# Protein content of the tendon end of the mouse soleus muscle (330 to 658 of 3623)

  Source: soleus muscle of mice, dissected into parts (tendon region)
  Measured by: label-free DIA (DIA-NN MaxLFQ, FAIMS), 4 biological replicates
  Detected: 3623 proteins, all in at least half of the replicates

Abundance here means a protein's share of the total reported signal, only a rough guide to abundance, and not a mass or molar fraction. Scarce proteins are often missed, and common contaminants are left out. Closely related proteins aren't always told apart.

330. Bsg (Basigin) [P18572]; 0.043%
331. Itgb1 (Integrin beta-1) [P09055]; 0.043%
332. Myo1c (Unconventional myosin-Ic) [Q9WTI7]; 0.043%
333. Rab1a (Ras-related protein Rab-1A) [P62821]; 0.043%
334. Fbn1 (Fibrillin-1) [Q61554]; 0.042%
335. Rps11 (Small ribosomal subunit protein uS17) [P62281]; 0.042%
336. Scp2 (Sterol carrier protein 2) [P32020]; 0.041%
337. Cyb5a (Cytochrome b5) [P56395]; 0.041%
338. Tln1 (Talin-1) [P26039]; 0.041%
339. Npm1 (Nucleophosmin) [Q61937]; 0.041%
340. Pdlim1 (PDZ and LIM domain protein 1) [O70400]; 0.041%
341. Rpl30 (Large ribosomal subunit protein eL30) [P62889]; 0.041%
342. Rpl5 (Large ribosomal subunit protein uL18) [P47962]; 0.041%
343. Hsd17b10 (3-hydroxyacyl-CoA dehydrogenase type-2) [O08756]; 0.041%
344. Cs (Citrate synthase, mitochondrial) [Q9CZU6]; 0.04%
345. Mug1 (Murinoglobulin-1) [P28665]; 0.04%
346. Pfn1 (Profilin-1) [P62962]; 0.04%
347. Rpl6 (Large ribosomal subunit protein eL6) [P47911]; 0.04%
348. Vdac2 (Non-selective voltage-gated ion channel VDAC2) [Q60930]; 0.04%
349. Pura (Transcriptional activator protein Pur-alpha) [P42669]; 0.04%
350. Rpl21 (Large ribosomal subunit protein eL21) [O09167]; 0.04%
351. Ncl (Nucleolin) [P09405]; 0.04%
352. Fth1 (Ferritin heavy chain) [P09528]; 0.04%
353. Ndufb4 (NADH dehydrogenase [ubiquinone] 1 beta subcomplex subunit 4) [Q9CQC7]; 0.039%
354. Tnnc1 (Troponin C, slow skeletal and cardiac muscles) [P19123]; 0.039%
355. Atp5pf (ATP synthase peripheral stalk subunit F6, mitochondrial) [P97450]; 0.039%
356. Psma4 (Proteasome subunit alpha type-4) [Q9R1P0]; 0.039%
357. Mgst1 (Microsomal glutathione S-transferase 1) [Q91VS7]; 0.039%
358. Col14a1 (Collagen alpha-1(XIV) chain) [Q80X19]; 0.039%
359. Pcca (Propionyl-CoA carboxylase alpha chain, mitochondrial) [Q91ZA3]; 0.039%
360. Synpo2 (Synaptopodin-2) [Q91YE8]; 0.038%
361. Ndufs6 (NADH dehydrogenase [ubiquinone] iron-sulfur protein 6, mitochondrial) [P52503]; 0.038%
362. Smtnl2 (Smoothelin-like protein 2) [Q8CI12]; 0.038%
363. Epb41l2 (Band 4.1-like protein 2) [O70318]; 0.038%
364. Ppp2r1a (Serine/threonine-protein phosphatase 2A 65 kDa regulatory subunit A alpha isoform) [Q76MZ3]; 0.038%
365. Hnrnpk (Heterogeneous nuclear ribonucleoprotein K) [P61979]; 0.038%
366. Lamc1 (Laminin subunit gamma-1) [P02468]; 0.037%
367. Ran (GTP-binding nuclear protein Ran) [P62827]; 0.037%
368. Tmed10 (Transmembrane emp24 domain-containing protein 10) [Q9D1D4]; 0.037%
369. Acly (ATP-citrate synthase) [Q91V92]; 0.037%
370. Rpl35 (Large ribosomal subunit protein uL29) [Q6ZWV7]; 0.036%
371. Apoc1 (Apolipoprotein C-I) [P34928]; 0.036%
372. Rps9 (Small ribosomal subunit protein uS4) [Q6ZWN5]; 0.036%
373. Ndufb7 (NADH dehydrogenase [ubiquinone] 1 beta subcomplex subunit 7) [Q9CR61]; 0.036%
374. Lmnb2 (Lamin-B2) [P21619]; 0.036%
375. Rpn1 (Dolichyl-diphosphooligosaccharide--protein glycosyltransferase subunit 1) [Q91YQ5]; 0.036%
376. H2az1/H2az2 (Histone H2A.Z) [P0C0S6]; 0.036%
377. Fgg (Fibrinogen gamma chain) [Q8VCM7]; 0.036%
378. Obscn (Obscurin) [A2AAJ9]; 0.036%
379. Ndufa8 (NADH dehydrogenase [ubiquinone] 1 alpha subcomplex subunit 8) [Q9DCJ5]; 0.036%
380. Blvrb (Flavin reductase (NADPH)) [Q923D2]; 0.036%
381. Mpz (Myelin protein P0) [P27573]; 0.036%
382. Rps7 (Small ribosomal subunit protein eS7) [P62082]; 0.035%
383. Atp5pd (ATP synthase peripheral stalk subunit d, mitochondrial) [Q9DCX2]; 0.035%
384. Eef1b (Elongation factor 1-beta) [O70251]; 0.035%
385. B2m (Beta-2-microglobulin) [P01887]; 0.035%
386. Naca (Nascent polypeptide-associated complex subunit alpha, muscle-specific form) [P70670]; 0.035%
387. Rab5a (Ras-related protein Rab-5A) [Q9CQD1]; 0.035%
388. Dbt (Lipoamide acyltransferase component of branched-chain alpha-keto acid dehydrogenase complex, mitochondrial) [P53395]; 0.035%
389. Actn3 (Alpha-actinin-3) [O88990]; 0.035%
390. Adss1 (Adenylosuccinate synthetase isozyme 1) [P28650]; 0.035%
391. Ftl1 (Ferritin light chain 1) [P29391]; 0.035%
392. Pcolce (Procollagen C-endopeptidase enhancer 1) [Q61398]; 0.035%
393. Gstz1 (Maleylacetoacetate isomerase) [Q9WVL0]; 0.034%
394. Rras (Ras-related protein R-Ras) [P10833]; 0.034%
395. Hspa1b/Hspa1a (Heat shock 70 kDa protein 1B) [P17879]; 0.034%
396. Cbr2 (Carbonyl reductase [NADPH] 2) [P08074]; 0.034%
397. Ube2n (Ubiquitin-conjugating enzyme E2 N) [P61089]; 0.034%
398. Rpl4 (Large ribosomal subunit protein uL4) [Q9D8E6]; 0.034%
399. Elob (Elongin-B) [P62869]; 0.034%
400. Skp1 (S-phase kinase-associated protein 1) [Q9WTX5]; 0.034%
401. Tst (Thiosulfate sulfurtransferase) [P52196]; 0.034%
402. Myoc (Myocilin) [O70624]; 0.034%
403. Nid1 (Nidogen-1) [P10493]; 0.034%
404. Ighg2b (Immunoglobulin heavy constant gamma 2B) [P01867]; 0.033%
405. Anxa3 (Annexin A3) [O35639]; 0.033%
406. Cltb (Clathrin light chain B) [Q6IRU5]; 0.033%
407. Atp1a1 (Sodium/potassium-transporting ATPase subunit alpha-1) [Q8VDN2]; 0.033%
408. Ndufa2 (NADH dehydrogenase [ubiquinone] 1 alpha subcomplex subunit 2) [Q9CQ75]; 0.033%
409. Akap12 (A-kinase anchor protein 12) [Q9WTQ5]; 0.033%
410. Capza2 (F-actin-capping protein subunit alpha-2) [P47754]; 0.033%
411. Cttn (Src substrate cortactin) [Q60598]; 0.032%
412. Acadsb (Short/branched chain specific acyl-CoA dehydrogenase, mitochondrial) [Q9DBL1]; 0.032%
413. Rpl27a (Large ribosomal subunit protein uL15) [P14115]; 0.032%
414. Psme1 (Proteasome activator complex subunit 1) [P97371]; 0.032%
415. Arpc4 (Actin-related protein 2/3 complex subunit 4) [P59999]; 0.032%
416. Rps14 (Small ribosomal subunit protein uS11) [P62264]; 0.032%
417. Fus (RNA-binding protein FUS) [P56959]; 0.031%
418. Fundc2 (FUN14 domain-containing protein 2) [Q9D6K8]; 0.031%
419. Ndufb5 (NADH dehydrogenase [ubiquinone] 1 beta subcomplex subunit 5, mitochondrial) [Q9CQH3]; 0.031%
420. Pdia4 (Protein disulfide-isomerase A4) [P08003]; 0.031%
421. Lypla1 (Acyl-protein thioesterase 1) [P97823]; 0.031%
422. Ighm (Immunoglobulin heavy constant mu) [P01872]; 0.031%
423. Alpl (Alkaline phosphatase, tissue-nonspecific isozyme) [P09242]; 0.031%
424. Ephx1 (Epoxide hydrolase 1) [Q9D379]; 0.03%
425. Ndufb9 (NADH dehydrogenase [ubiquinone] 1 beta subcomplex subunit 9) [Q9CQJ8]; 0.03%
426. P01864 (Ig gamma-2A chain C region secreted form); 0.03%
427. Qdpr (Dihydropteridine reductase) [Q8BVI4]; 0.03%
428. P03987 (Ig gamma-3 chain C region); 0.03%
429. Tmod1 (Tropomodulin-1) [P49813]; 0.03%
430. Psma7 (Proteasome subunit alpha type-7) [Q9Z2U0]; 0.03%
431. Prkacb (cAMP-dependent protein kinase catalytic subunit beta) [P68181]; 0.03%
432. Uqcrb (Cytochrome b-c1 complex subunit 7) [Q9D855]; 0.03%
433. Nf1 (Neurofibromin) [Q04690]; 0.03%, found in 3 of 4
434. Col5a1 (Collagen alpha-1(V) chain) [O88207]; 0.03%
435. Psma1 (Proteasome subunit alpha type-1) [Q9R1P4]; 0.03%
436. Ca5b (Carbonic anhydrase 5B, mitochondrial) [Q9QZA0]; 0.03%
437. Gstm2 (Glutathione S-transferase Mu 2) [P15626]; 0.03%
438. Prkcsh (Glucosidase 2 subunit beta) [O08795]; 0.03%
439. Coq9 (Ubiquinone biosynthesis protein COQ9, mitochondrial) [Q8K1Z0]; 0.03%
440. Serpinf1 (Pigment epithelium-derived factor) [P97298]; 0.03%
441. Aifm1 (Apoptosis-inducing factor 1, mitochondrial) [Q9Z0X1]; 0.03%
442. H2-D1 (H-2 class I histocompatibility antigen, D-B alpha chain) [P01899]; 0.029%
443. Snx3 (Sorting nexin-3) [O70492]; 0.029%
444. Ap2b1 (AP-2 complex subunit beta) [Q9DBG3]; 0.029%
445. Rps4x (Small ribosomal subunit protein eS4) [P62702]; 0.029%
446. Sptb (Spectrin beta chain, erythrocytic) [P15508]; 0.029%
447. Clu (Clusterin) [Q06890]; 0.029%
448. Flnb (Filamin-B) [Q80X90]; 0.029%
449. Hspb6 (Heat shock protein beta-6) [Q5EBG6]; 0.029%
450. Cd36 (Platelet glycoprotein 4) [Q08857]; 0.029%
451. Rps23 (Small ribosomal subunit protein uS12) [P62267]; 0.029%
452. Tuba4a (Tubulin alpha-4A chain) [P68368]; 0.029%
453. Ndufv3 (NADH dehydrogenase [ubiquinone] flavoprotein 3, mitochondrial) [Q8BK30]; 0.028%
454. Ndufv1 (NADH dehydrogenase [ubiquinone] flavoprotein 1, mitochondrial) [Q91YT0]; 0.028%
455. Rpl23 (Large ribosomal subunit protein uL14) [P62830]; 0.028%
456. Adh1 (Alcohol dehydrogenase 1) [P00329]; 0.028%
457. Rac1 (Ras-related C3 botulinum toxin substrate 1) [P63001]; 0.028%
458. Ndufb10 (NADH dehydrogenase [ubiquinone] 1 beta subcomplex subunit 10) [Q9DCS9]; 0.028%
459. Fmo1 (Flavin-containing monooxygenase 1) [P50285]; 0.028%
460. Rpl26 (Large ribosomal subunit protein uL24) [P61255]; 0.028%
461. Hnrnpc (Heterogeneous nuclear ribonucleoproteins C1/C2) [Q9Z204]; 0.028%
462. Ehd4 (EH domain-containing protein 4) [Q9EQP2]; 0.028%
463. Vapb (Vesicle-associated membrane protein-associated protein B) [Q9QY76]; 0.027%
464. Usp5 (Ubiquitin carboxyl-terminal hydrolase 5) [P56399]; 0.027%
465. Ablim1 (Actin-binding LIM protein 1) [Q8K4G5]; 0.027%
466. Cd200 (OX-2 membrane glycoprotein) [O54901]; 0.027%
467. Pvalb (Parvalbumin alpha) [P32848]; 0.027%
468. Hnrnpul2 (Heterogeneous nuclear ribonucleoprotein U-like protein 2) [Q00PI9]; 0.027%
469. Ak3 (GTP:AMP phosphotransferase AK3, mitochondrial) [Q9WTP7]; 0.027%
470. Rpsa (Small ribosomal subunit protein uS2) [P14206]; 0.027%
471. Eef1d (Elongation factor 1-delta) [P57776]; 0.027%
472. Klhl41 (Kelch-like protein 41) [A2AUC9]; 0.027%
473. Lrrc59 (Leucine-rich repeat-containing protein 59) [Q922Q8]; 0.027%
474. Calm1/Calm2/Calm3 (Calmodulin-1) [P0DP26]; 0.027%
475. Ca1 (Carbonic anhydrase 1) [P13634]; 0.027%
476. Etfa (Electron transfer flavoprotein subunit alpha, mitochondrial) [Q99LC5]; 0.027%
477. Nucks1 (Nuclear ubiquitous casein and cyclin-dependent kinase substrate 1) [Q80XU3]; 0.027%
478. Dync1h1 (Cytoplasmic dynein 1 heavy chain 1) [Q9JHU4]; 0.027%
479. Anxa4 (Annexin A4) [P97429]; 0.026%
480. Ptms (Parathymosin) [Q9D0J8]; 0.026%
481. Olfml3 (Olfactomedin-like protein 3) [Q8BK62]; 0.026%
482. Mecp2 (Methyl-CpG-binding protein 2) [Q9Z2D6]; 0.026%
483. Akr1b7 (Aldo-keto reductase family 1 member B7) [P21300]; 0.026%
484. Ephx2 (Bifunctional epoxide hydrolase 2) [P34914]; 0.026%
485. Myl6 (Myosin light polypeptide 6) [Q60605]; 0.026%
486. Lama2 (Laminin subunit alpha-2) [Q60675]; 0.026%
487. Add3 (Gamma-adducin) [Q9QYB5]; 0.026%
488. Tnc (Tenascin) [Q80YX1]; 0.026%
489. Cct6a (T-complex protein 1 subunit zeta) [P80317]; 0.026%
490. Hdgf (Hepatoma-derived growth factor) [P51859]; 0.026%
491. Ehd1 (EH domain-containing protein 1) [Q9WVK4]; 0.026%
492. Fcgrt (IgG receptor FcRn large subunit p51) [Q61559]; 0.026%
493. Myl4 (Myosin light chain 4) [P09541]; 0.026%
494. Dlst (Dihydrolipoyllysine-residue succinyltransferase component of 2-oxoglutarate dehydrogenase complex, mitochondrial) [Q9D2G2]; 0.026%
495. Ergic1 (Endoplasmic reticulum-Golgi intermediate compartment protein 1) [Q9DC16]; 0.026%
496. Nedd8 (Ubiquitin-like protein NEDD8) [P29595]; 0.026%
497. Rab35 (Ras-related protein Rab-35) [Q6PHN9]; 0.026%
498. Rpl34 (Large ribosomal subunit protein eL34) [Q9D1R9]; 0.026%
499. Pcbp1 (Poly(rC)-binding protein 1) [P60335]; 0.025%
500. Capn2 (Calpain-2 catalytic subunit) [O08529]; 0.025%
501. Anp32a (Acidic leucine-rich nuclear phosphoprotein 32 family member A) [O35381]; 0.025%
502. Lman2 (Vesicular integral-membrane protein VIP36) [Q9DBH5]; 0.025%
503. Copa (Coatomer subunit alpha) [Q8CIE6]; 0.025%
504. Ampd1 (AMP deaminase 1) [Q3V1D3]; 0.025%
505. Ddb1 (DNA damage-binding protein 1) [Q3U1J4]; 0.025%
506. Rala (Ras-related protein Ral-A) [P63321]; 0.025%
507. Ckap4 (Cytoskeleton-associated protein 4) [Q8BMK4]; 0.025%
508. Myof (Myoferlin) [Q69ZN7]; 0.025%
509. Esyt1 (Extended synaptotagmin-1) [Q3U7R1]; 0.025%
510. Acaca (Acetyl-CoA carboxylase 1) [Q5SWU9]; 0.025%
511. Camk2d (Calcium/calmodulin-dependent protein kinase type II subunit delta) [Q6PHZ2]; 0.025%
512. Txndc5 (Thioredoxin domain-containing protein 5) [Q91W90]; 0.025%
513. Xdh (Xanthine dehydrogenase/oxidase) [Q00519]; 0.025%
514. Lamtor1 (Ragulator complex protein LAMTOR1) [Q9CQ22]; 0.025%
515. Gnas (Guanine nucleotide-binding protein G(s) subunit alpha isoforms short) [P63094]; 0.024%
516. Serpinh1 (Serpin H1) [P19324]; 0.024%
517. Exoc4 (Exocyst complex component 4) [O35382]; 0.024%
518. Capns1 (Calpain small subunit 1) [O88456]; 0.024%
519. Hk2 (Hexokinase-2) [O08528]; 0.024%
520. Ywhae (14-3-3 protein epsilon) [P62259]; 0.024%
521. Pabpc1 (Polyadenylate-binding protein 1) [P29341]; 0.024%
522. Tgm2 (Protein-glutamine gamma-glutamyltransferase 2) [P21981]; 0.024%
523. Rab7a (Ras-related protein Rab-7a) [P51150]; 0.024%
524. Prg4 (Proteoglycan 4) [Q9JM99]; 0.024%
525. Stom (Stomatin) [P54116]; 0.024%
526. Rcn3 (Reticulocalbin-3) [Q8BH97]; 0.024%
527. Chad (Chondroadherin) [O55226]; 0.024%
528. Rpl11 (Large ribosomal subunit protein uL5) [Q9CXW4]; 0.024%
529. Rack1 (Small ribosomal subunit protein RACK1) [P68040]; 0.024%
530. Fbln1 (Fibulin-1) [Q08879]; 0.024%
531. Hsp90aa1 (Heat shock protein HSP 90-alpha) [P07901]; 0.024%
532. Rsu1 (Ras suppressor protein 1) [Q01730]; 0.023%
533. Tmem43 (Transmembrane protein 43) [Q9DBS1]; 0.023%
534. Aldh1a1 (Aldehyde dehydrogenase 1A1) [P24549]; 0.023%
535. Rrbp1 (Ribosome-binding protein 1) [Q99PL5]; 0.023%
536. Ces1c (Carboxylesterase 1C) [P23953]; 0.023%
537. Rpl3 (Large ribosomal subunit protein uL3) [P27659]; 0.023%
538. Tln2 (Talin-2) [Q71LX4]; 0.023%
539. Atp5f1e (ATP synthase F(1) complex subunit epsilon, mitochondrial) [P56382]; 0.023%
540. Pdhx (Pyruvate dehydrogenase protein X component, mitochondrial) [Q8BKZ9]; 0.023%
541. Arhgdia (Rho GDP-dissociation inhibitor 1) [Q99PT1]; 0.023%
542. Lrpprc (Leucine-rich PPR motif-containing protein, mitochondrial) [Q6PB66]; 0.023%
543. Hnrnpl (Heterogeneous nuclear ribonucleoprotein L) [Q8R081]; 0.023%
544. Por (NADPH--cytochrome P450 reductase) [P37040]; 0.022%
545. Kpnb1 (Importin subunit beta-1) [P70168]; 0.022%
546. Idh1 (Isocitrate dehydrogenase [NADP] cytoplasmic) [O88844]; 0.022%
547. Serpina1a/Serpina1c (Alpha-1-antitrypsin 1-1) [P07758]; 0.022%
548. Dpysl3 (Dihydropyrimidinase-related protein 3) [Q62188]; 0.022%
549. Npepps (Puromycin-sensitive aminopeptidase) [Q11011]; 0.022%
550. Serpind1 (Heparin cofactor 2) [P49182]; 0.022%
551. Adk (Adenosine kinase) [P55264]; 0.022%
552. Hibadh (3-hydroxyisobutyrate dehydrogenase, mitochondrial) [Q99L13]; 0.022%
553. Macroh2a1 (Core histone macro-H2A.1) [Q9QZQ8]; 0.022%
554. Uchl1 (Ubiquitin carboxyl-terminal hydrolase isozyme L1) [Q9R0P9]; 0.022%
555. Hnrnpa3 (Heterogeneous nuclear ribonucleoprotein A3) [Q8BG05]; 0.022%
556. Hdlbp (Vigilin) [Q8VDJ3]; 0.022%
557. Eef1g (Elongation factor 1-gamma) [Q9D8N0]; 0.022%
558. S100a13 (Protein S100-A13) [P97352]; 0.022%
559. Pgls (6-phosphogluconolactonase) [Q9CQ60]; 0.022%
560. Ywhah (14-3-3 protein eta) [P68510]; 0.022%
561. Cpt1b (Carnitine O-palmitoyltransferase 1, muscle isoform) [Q924X2]; 0.021%
562. Prxl2a (Peroxiredoxin-like 2A) [Q9CYH2]; 0.021%
563. Acot9 (Acyl-coenzyme A thioesterase 9, mitochondrial) [Q9R0X4]; 0.021%
564. Mtarc2 (Mitochondrial amidoxime reducing component 2) [Q922Q1]; 0.021%
565. Pgrmc1 (Membrane-associated progesterone receptor component 1) [O55022]; 0.021%
566. Ptma (Prothymosin alpha) [P26350]; 0.021%
567. Sh3bgr (SH3 domain-binding glutamic acid-rich protein) [Q9WUZ7]; 0.021%
568. Rplp0 (Large ribosomal subunit protein uL10) [P14869]; 0.021%
569. Rpl36a (Large ribosomal subunit protein eL42) [P83882]; 0.021%
570. Gdi2 (Rab GDP dissociation inhibitor beta) [Q61598]; 0.021%
571. Fn1 (Fibronectin) [P11276]; 0.021%
572. Tecr (Very-long-chain enoyl-CoA reductase) [Q9CY27]; 0.021%
573. Sgcd (Delta-sarcoglycan) [P82347]; 0.021%
574. Thbs2 (Thrombospondin-2) [Q03350]; 0.021%
575. Rpl7 (Large ribosomal subunit protein uL30) [P14148]; 0.021%
576. Hp1bp3 (Heterochromatin protein 1-binding protein 3) [Q3TEA8]; 0.021%
577. Tmod4 (Tropomodulin-4) [Q9JLH8]; 0.021%
578. Ddah2 (Putative hydrolase DDAH2) [Q99LD8]; 0.02%
579. Acad8 (Isobutyryl-CoA dehydrogenase, mitochondrial) [Q9D7B6]; 0.02%
580. Gc (Vitamin D-binding protein) [P21614]; 0.02%
581. Capn1 (Calpain-1 catalytic subunit) [O35350]; 0.02%
582. Spta1 (Spectrin alpha chain, erythrocytic 1) [P08032]; 0.02%
583. Spp1 (Osteopontin) [P10923]; 0.02%
584. Lmcd1 (LIM and cysteine-rich domains protein 1) [Q8VEE1]; 0.02%
585. Rab10 (Ras-related protein Rab-10) [P61027]; 0.02%
586. Actbl2 (Beta-actin-like protein 2) [Q8BFZ3]; 0.02%
587. Slc25a10 (Mitochondrial dicarboxylate carrier) [Q9QZD8]; 0.02%
588. Serpinf2 (Alpha-2-antiplasmin) [Q61247]; 0.02%
589. Atp1b1 (Sodium/potassium-transporting ATPase subunit beta-1) [P14094]; 0.02%
590. Sorbs2 (Sorbin and SH3 domain-containing protein 2) [Q3UTJ2]; 0.02%
591. Cand1 (Cullin-associated NEDD8-dissociated protein 1) [Q6ZQ38]; 0.02%
592. Slc25a11 (Mitochondrial 2-oxoglutarate/malate carrier protein) [Q9CR62]; 0.02%
593. Nefm (Neurofilament medium polypeptide) [P08553]; 0.02%
594. Pdia6 (Protein disulfide-isomerase A6) [Q922R8]; 0.02%
595. Lamb2 (Laminin subunit beta-2) [Q61292]; 0.02%
596. Rpl12 (Large ribosomal subunit protein uL11) [P35979]; 0.02%
597. Thy1 (Thy-1 membrane glycoprotein) [P01831]; 0.02%
598. Palm (Paralemmin-1) [Q9Z0P4]; 0.02%
599. Suclg2 (Succinate--CoA ligase [GDP-forming] subunit beta, mitochondrial) [Q9Z2I8]; 0.02%
600. Fbl (rRNA 2'-O-methyltransferase fibrillarin) [P35550]; 0.02%
601. Ppp1r12b (Protein phosphatase 1 regulatory subunit 12B) [Q8BG95]; 0.02%
602. Rpl23a (Large ribosomal subunit protein uL23) [P62751]; 0.02%
603. Prdx4 (Peroxiredoxin-4) [O08807]; 0.02%
604. Tomm20 (Mitochondrial import receptor subunit TOM20 homolog) [Q9DCC8]; 0.019%
605. Cdc42 (Cell division control protein 42 homolog) [P60766]; 0.019%
606. Fndc3b (Fibronectin type III domain-containing protein 3B) [Q6NWW9]; 0.019%, found in 3 of 4
607. Arpc5 (Actin-related protein 2/3 complex subunit 5) [Q9CPW4]; 0.019%
608. Hibch (3-hydroxyisobutyryl-CoA hydrolase, mitochondrial) [Q8QZS1]; 0.019%
609. Ywhaz (14-3-3 protein zeta/delta) [P63101]; 0.019%
610. Synpo (Synaptopodin) [Q8CC35]; 0.019%
611. Eif2s2 (Eukaryotic translation initiation factor 2 subunit 2) [Q99L45]; 0.019%
612. Rab6a/Rab6b (Ras-related protein Rab-6A) [P35279]; 0.019%
613. Lama4 (Laminin subunit alpha-4) [P97927]; 0.019%
614. Eif4b (Eukaryotic translation initiation factor 4B) [Q8BGD9]; 0.019%
615. Acads (Short-chain specific acyl-CoA dehydrogenase, mitochondrial) [Q07417]; 0.019%
616. Clic4 (Chloride intracellular channel protein 4) [Q9QYB1]; 0.019%
617. Hk1 (Hexokinase-1) [P17710]; 0.019%
618. Mccc1 (Methylcrotonoyl-CoA carboxylase subunit alpha, mitochondrial) [Q99MR8]; 0.019%
619. Rps19 (Small ribosomal subunit protein eS19) [Q9CZX8]; 0.019%
620. Vapa (Vesicle-associated membrane protein-associated protein A) [Q9WV55]; 0.019%
621. Tnnc2 (Troponin C, skeletal muscle) [P20801]; 0.019%
622. Anxa11 (Annexin A11) [P97384]; 0.019%
623. Dmd (Dystrophin) [P11531]; 0.019%
624. Iqgap1 (Ras GTPase-activating-like protein IQGAP1) [Q9JKF1]; 0.019%
625. Itpa (Inosine triphosphate pyrophosphatase) [Q9D892]; 0.018%
626. Atp1b3 (Sodium/potassium-transporting ATPase subunit beta-3) [P97370]; 0.018%
627. Dstn (Destrin) [Q9R0P5]; 0.018%
628. Nampt (Nicotinamide phosphoribosyltransferase) [Q99KQ4]; 0.018%
629. Anp32b (Acidic leucine-rich nuclear phosphoprotein 32 family member B) [Q9EST5]; 0.018%
630. Cd34 (Hematopoietic progenitor cell antigen CD34) [Q64314]; 0.018%
631. Gbe1 (1,4-alpha-glucan-branching enzyme) [Q9D6Y9]; 0.018%
632. Plg (Plasminogen) [P20918]; 0.018%
633. F13a1 (Coagulation factor XIII A chain) [Q8BH61]; 0.018%
634. Mbp (Myelin basic protein) [P04370]; 0.018%
635. Ambp (Protein AMBP) [Q07456]; 0.018%
636. Micos13 (MICOS complex subunit MIC13) [Q8R404]; 0.018%
637. Trim72 (Tripartite motif-containing protein 72) [Q1XH17]; 0.018%
638. Nipsnap2 (Protein NipSnap homolog 2) [O55126]; 0.018%
639. Dnaja4 (DnaJ homolog subfamily A member 4) [Q9JMC3]; 0.018%
640. Pgrmc2 (Membrane-associated progesterone receptor component 2) [Q80UU9]; 0.018%
641. Dctn2 (Dynactin subunit 2) [Q99KJ8]; 0.018%
642. Hapln1 (Hyaluronan and proteoglycan link protein 1) [Q9QUP5]; 0.018%
643. Ahcy (Adenosylhomocysteinase) [P50247]; 0.018%
644. Ech1 (Delta(3,5)-Delta(2,4)-dienoyl-CoA isomerase, mitochondrial) [O35459]; 0.018%
645. Col6a6 (Collagen alpha-6(VI) chain) [Q8C6K9]; 0.018%
646. Rpl19 (Large ribosomal subunit protein eL19) [P84099]; 0.018%
647. Cav1 (Caveolin-1) [P49817]; 0.018%
648. Adsl (Adenylosuccinate lyase) [P54822]; 0.018%
649. Chchd3 (MICOS complex subunit Mic19) [Q9CRB9]; 0.018%
650. Rbbp4 (Histone-binding protein RBBP4) [Q60972]; 0.018%
651. Pfn2 (Profilin-2) [Q9JJV2]; 0.017%
652. Ndufa7 (NADH dehydrogenase [ubiquinone] 1 alpha subcomplex subunit 7) [Q9Z1P6]; 0.017%
653. Txndc17 (Thioredoxin domain-containing protein 17) [Q9CQM5]; 0.017%
654. Ppa1 (Inorganic pyrophosphatase) [Q9D819]; 0.017%
655. Rps12 (Small ribosomal subunit protein eS12) [P63323]; 0.017%
656. Psmc5 (26S proteasome regulatory subunit 8) [P62196]; 0.017%
657. Plin1 (Perilipin-1) [Q8CGN5]; 0.017%
658. Tmem109 (Voltage-gated monoatomic cation channel TMEM109) [Q3UBX0]; 0.017%